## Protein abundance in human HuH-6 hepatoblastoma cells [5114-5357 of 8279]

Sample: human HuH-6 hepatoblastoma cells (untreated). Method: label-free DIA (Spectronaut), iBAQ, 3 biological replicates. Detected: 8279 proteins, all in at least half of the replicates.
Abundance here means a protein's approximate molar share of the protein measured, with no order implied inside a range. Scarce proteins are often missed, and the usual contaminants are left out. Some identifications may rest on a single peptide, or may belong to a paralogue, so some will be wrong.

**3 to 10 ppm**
gene	protein name
ABR	Active breakpoint cluster region-related protein
ADGRE5	Adhesion G protein-coupled receptor E5
AGPAT2	1-acyl-sn-glycerol-3-phosphate acyltransferase beta
ALDOB	Fructose-bisphosphate aldolase B
AMPH	Amphiphysin
ANAPC10	Anaphase-promoting complex subunit 10
APP	Amyloid-beta precursor protein
APPL2	DCC-interacting protein 13-beta
ARHGEF10L	Rho guanine nucleotide exchange factor 10-like protein
ARID2	AT-rich interactive domain-containing protein 2
ARL2BP	ADP-ribosylation factor-like protein 2-binding protein
ARL5B	ADP-ribosylation factor-like protein 5B
ATF6	Cyclic AMP-dependent transcription factor ATF-6 alpha
BAG4	BAG family molecular chaperone regulator 4
BLM	RecQ-like DNA helicase BLM
BLOC1S3	Biogenesis of lysosome-related organelles complex 1 subunit 3
BMP2K	BMP-2-inducible protein kinase
BRD9	Bromodomain-containing protein 9
BRK1	Protein BRICK1
C15orf40	UPF0235 protein C15orf40
C1GALT1C1	C1GALT1-specific chaperone 1
C2CD5	C2 domain-containing protein 5
C4A	Complement C4-A
CAMSAP2	Calmodulin-regulated spectrin-associated protein 2
CARD9	Caspase recruitment domain-containing protein 9
CCND1	G1/S-specific cyclin-D1
CCNT1	Cyclin-T1
CCNYL1	Cyclin-Y-like protein 1
CDC42EP4	Cdc42 effector protein 4
CEBPB	CCAAT/enhancer-binding protein beta
CENPQ	Centromere protein Q
CENPU	Centromere protein U
CEP41	Centrosomal protein of 41 kDa
CEP78	Centrosomal protein of 78 kDa
CFAP410	Cilia- and flagella-associated protein 410
CIR1	Corepressor interacting with RBPJ 1
CLN5	Bis(monoacylglycero)phosphate synthase CLN5
CNOT7	CCR4-NOT transcription complex subunit 7
CNPY4	Protein canopy homolog 4
COG6	Conserved oligomeric Golgi complex subunit 6
COG7	Conserved oligomeric Golgi complex subunit 7
COLEC12	Collectin-12
COQ7	NADPH-dependent 3-demethoxyubiquinone 3-hydroxylase, mitochondrial
COQ8B	Atypical kinase COQ8B, mitochondrial
CPEB4	Cytoplasmic polyadenylation element-binding protein 4
CREBBP	CREB-binding protein
CSTF2T	Cleavage stimulation factor subunit 2 tau variant
CTCF	Transcriptional repressor CTCF
CTDSP1	Carboxy-terminal domain RNA polymerase II polypeptide A small phosphatase 1
CTNNAL1	Alpha-catulin
CUX1	Protein CASP
CWC25	Pre-mRNA-splicing factor CWC25 homolog
CXXC1	CXXC-type zinc finger protein 1
CYB561D2	Transmembrane reductase CYB561D2
DENND4C	DENN domain-containing protein 4C
DGKZ	Diacylglycerol kinase zeta
DHX35	Probable ATP-dependent RNA helicase DHX35
DICER1	Endoribonuclease Dicer
DLG3	Disks large homolog 3
DMD	Dystrophin
DNAJA4	DnaJ homolog subfamily A member 4
DNAJC16	DnaJ homolog subfamily C member 16
DNTTIP1	Deoxynucleotidyltransferase terminal-interacting protein 1
DPY19L1	Protein C-mannosyl-transferase DPY19L1
DVL3	Segment polarity protein dishevelled homolog DVL-3
EFNB1	Ephrin-B1
EHBP1L1	EH domain-binding protein 1-like protein 1
EHD2	EH domain-containing protein 2
EHMT1	Histone-lysine N-methyltransferase EHMT1
EIF2AK4	eIF-2-alpha kinase GCN2
ELP4	Elongator complex protein 4
ELP5	Elongator complex protein 5
ENC1	Ectoderm-neural cortex protein 1
EP400	E1A-binding protein p400
EPB41L1	Band 4.1-like protein 1
ERI3	ERI1 exoribonuclease 3
FAM111B	Serine protease FAM111B
FANCD2	Fanconi anemia group D2 protein
FBXL12	F-box/LRR-repeat protein 12
FGD4	FYVE, RhoGEF and PH domain-containing protein 4
FIGNL1	Fidgetin-like protein 1
FLCN	Folliculin
FOLR1	Folate receptor alpha
FOXK2	Forkhead box protein K2
GABPB1	GA-binding protein subunit beta-1
GALK2	N-acetylgalactosamine kinase
GALNS	N-acetylgalactosamine-6-sulfatase
GBA2	Non-lysosomal glucosylceramidase
GIT2	ARF GTPase-activating protein GIT2
GLT8D1	Glycosyltransferase 8 domain-containing protein 1
GNA12	Guanine nucleotide-binding protein subunit alpha-12
GNPAT	Dihydroxyacetone phosphate acyltransferase
GPALPP1	GPALPP motifs-containing protein 1
GPCPD1	Glycerophosphocholine phosphodiesterase GPCPD1
GTF2H1	General transcription factor IIH subunit 1
GTPBP3	5-taurinomethyluridine-[tRNA] synthase subunit GTPB3, mitochondrial
HAUS1	HAUS augmin-like complex subunit 1
HDAC3	Histone deacetylase 3
HOOK2	Protein Hook homolog 2
HTT	Huntingtin
IBTK	Inhibitor of Bruton tyrosine kinase
IFRD2	Interferon-related developmental regulator 2
IGF1R	Insulin-like growth factor 1 receptor
IGSF3	Immunoglobulin superfamily member 3
ING5	Inhibitor of growth protein 5
INTS10	Integrator complex subunit 10
IPO8	Importin-8
ITGA3	Integrin alpha-3
ITGAE	Integrin alpha-E
KIAA1671	Uncharacterized protein KIAA1671
KLHDC4	Kelch domain-containing protein 4
LDLR	Low-density lipoprotein receptor
LINC02877	Putative uncharacterized protein encoded by LINC02877
LIPA	Lysosomal acid lipase/cholesteryl ester hydrolase
LPGAT1	Acyl-CoA:lysophosphatidylglycerol acyltransferase 1
LRIF1	Ligand-dependent nuclear receptor-interacting factor 1
MAGED4	Melanoma-associated antigen D4
MAGI1	Membrane-associated guanylate kinase, WW and PDZ domain-containing protein 1
MAPK13	Mitogen-activated protein kinase 13
MBNL2	Muscleblind-like protein 2
MDM2	E3 ubiquitin-protein ligase Mdm2
MED1	Mediator of RNA polymerase II transcription subunit 1
MED16	Mediator of RNA polymerase II transcription subunit 16
MED6	Mediator of RNA polymerase II transcription subunit 6
MFSD10	Major facilitator superfamily domain-containing protein 10
MIB1	E3 ubiquitin-protein ligase MIB1
MIS12	Protein MIS12 homolog
MLST8	Target of rapamycin complex subunit LST8
MOSPD2	Motile sperm domain-containing protein 2
MRTFA	Myocardin-related transcription factor A
MT2A	Metallothionein-2
MTERF4	Transcription termination factor 4, mitochondrial
MTSS1	Protein MTSS 1
NEPRO	Nucleolus and neural progenitor protein
NFAT5	Nuclear factor of activated T-cells 5
NHEJ1	Non-homologous end-joining factor 1
NOS3	Nitric oxide synthase 3
NRP1	Neuropilin-1
ORM1	Alpha-1-acid glycoprotein 1
ORM2	Alpha-1-acid glycoprotein 2
OSCP1	Protein OSCP1
OTUD4	OTU domain-containing protein 4
OTUD5	OTU domain-containing protein 5
PANK3	Pantothenate kinase 3
PARG	Poly(ADP-ribose) glycohydrolase
PATJ	InaD-like protein
PCIF1	mRNA (2'-O-methyladenosine-N(6)-)-methyltransferase
PEX5	Peroxisomal targeting signal 1 receptor
PHF8	Histone lysine demethylase PHF8
PICK1	PRKCA-binding protein
PIP4P1	Type 1 phosphatidylinositol 4,5-bisphosphate 4-phosphatase
PLAAT3	Phospholipase A and acyltransferase 3
PLEKHG3	Pleckstrin homology domain-containing family G member 3
PMF1	Polyamine-modulated factor 1
POLG	DNA polymerase subunit gamma-1
POSTN	Periostin
PPP3R1	Calcineurin subunit B type 1
PPTC7	Protein phosphatase PTC7 homolog
PREPL	Prolyl endopeptidase-like
PRKCZ	Protein kinase C zeta type
PRXL2B	Prostamide/prostaglandin F synthase
PTDSS1	Phosphatidylserine synthase 1
PTPN14	Tyrosine-protein phosphatase non-receptor type 14
PTPRM	Receptor-type tyrosine-protein phosphatase mu
PYGO2	Pygopus homolog 2
RAB11FIP5	Rab11 family-interacting protein 5
RAD51	DNA repair protein RAD51 homolog 1
RAP1GAP2	Rap1 GTPase-activating protein 2
RBM15B	Putative RNA-binding protein 15B
RBMXL1	RNA binding motif protein, X-linked-like-1
RDH14	Retinol dehydrogenase 14
RENBP	N-acylglucosamine 2-epimerase
RHBDD2	Rhomboid domain-containing protein 2
RHOB	Rho-related GTP-binding protein RhoB
RIPK2	Receptor-interacting serine/threonine-protein kinase 2
RMND1	Required for meiotic nuclear division protein 1 homolog
RNF138	E3 ubiquitin-protein ligase RNF138
RNF149	E3 ubiquitin-protein ligase RNF149
RPP14	Ribonuclease P protein subunit p14
RPS6KB1	Ribosomal protein S6 kinase beta-1
RUFY3	Protein RUFY3
RYBP	RING1 and YY1-binding protein
S100A9	Protein S100-A9
SARG	Specifically androgen-regulated gene protein
SCAF1	Splicing factor, arginine/serine-rich 19
SCARF2	Scavenger receptor class F member 2
SELENOT	Thioredoxin reductase-like selenoprotein T
SFXN5	Sideroflexin-5
SIPA1	Signal-induced proliferation-associated protein 1
SIRT1	NAD-dependent protein deacetylase sirtuin-1
SKA2	Spindle and kinetochore-associated protein 2
SLC35F6	Solute carrier family 35 member F6
SLU7	Pre-mRNA-splicing factor SLU7
SNTA1	Alpha-1-syntrophin
SNX33	Sorting nexin-33
SOCS2	Suppressor of cytokine signaling 2
SPG7	Mitochondrial inner membrane m-AAA protease component paraplegin
SPICE1	Spindle and centriole-associated protein 1
SS18	Protein SSXT
STK17B	Serine/threonine-protein kinase 17B
TADA2B	Transcriptional adapter 2-beta
TAF10	Transcription initiation factor TFIID subunit 10
TAF5	Transcription initiation factor TFIID subunit 5
TAF6L	TAF6-like RNA polymerase II p300/CBP-associated factor-associated factor 65 kDa subunit 6L
TBC1D20	TBC1 domain family member 20
TCF12	Transcription factor 12
TCF20	Transcription factor 20
TFDP1	Transcription factor Dp-1
TIMELESS	Protein timeless homolog
TIMM8A	Mitochondrial import inner membrane translocase subunit Tim8 A
TIMP1	Metalloproteinase inhibitor 1
TMEM177	Transmembrane protein 177
TMEM254	Transmembrane protein 254
TMEM87A	Transmembrane protein 87A
TP53	Cellular tumor antigen p53
TRAFD1	TRAF-type zinc finger domain-containing protein 1
TRAPPC12	Trafficking protein particle complex subunit 12
TRAPPC8	Trafficking protein particle complex subunit 8
TRIM16	Tripartite motif-containing protein 16
TRMT61B	tRNA (adenine(58)-N(1))-methyltransferase, mitochondrial
TSC22D2	TSC22 domain family protein 2
TTC13	Tetratricopeptide repeat protein 13
TTI1	TELO2-interacting protein 1 homolog
TTI2	TELO2-interacting protein 2
TXNDC15	Thioredoxin domain-containing protein 15
UBOX5	RING finger protein 37
UHRF2	E3 ubiquitin-protein ligase UHRF2
URB1	Nucleolar pre-ribosomal-associated protein 1
USE1	Vesicle transport protein USE1
USP22	Ubiquitin carboxyl-terminal hydrolase 22
VCPIP1	Deubiquitinating protein VCPIP1
VHL	von Hippel-Lindau disease tumor suppressor
VKORC1	Vitamin K epoxide reductase complex subunit 1
VPS13C	Intermembrane lipid transfer protein VPS13C
WAC	WW domain-containing adapter protein with coiled-coil
WDR89	WD repeat-containing protein 89
WWC2	Protein WWC2
XPA	DNA repair protein complementing XP-A cells
ZC3H7A	Zinc finger CCCH domain-containing protein 7A
ZCCHC10	Zinc finger CCHC domain-containing protein 10
ZFYVE21	Zinc finger FYVE domain-containing protein 21
ZNF219	Zinc finger protein 219
ZNF281	Zinc finger protein 281
ZNF451	E3 SUMO-protein ligase ZNF451